# PA14_20840 – DUF2804 domain-containing protein, Pseudomonas aeruginosa

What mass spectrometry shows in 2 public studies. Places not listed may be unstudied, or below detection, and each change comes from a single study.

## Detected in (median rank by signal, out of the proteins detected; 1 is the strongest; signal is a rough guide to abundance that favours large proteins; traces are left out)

- cultured cells — no. 2400 of 4400 (1 study)

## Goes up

- 6 h vs 1 h of growth [Pseudomonas aeruginosa PA14 liquid cultures]: 2.7x (n=4)
- 10 h vs 1 h of growth [Pseudomonas aeruginosa PA14 liquid cultures]: 3.9x (n=4)

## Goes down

- nutrient-replete growth vs 48 h nitrogen starvation [Pseudomonas aeruginosa UCBPP-PA14 cells in MOPS minimal medium]: 4.6x (n=4)